**Daphnia magna MICOS complex subunit MIC13 (APZ42_012181)**

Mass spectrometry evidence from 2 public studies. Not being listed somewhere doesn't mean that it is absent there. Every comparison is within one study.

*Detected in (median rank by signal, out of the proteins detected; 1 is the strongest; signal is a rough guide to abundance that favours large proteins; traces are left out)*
- whole body	rank 960 of 4400 (1 study)
- gut	rank 1100 of 5000 (1 study)
- whole organism	rank 1400 of 2300 (1 study)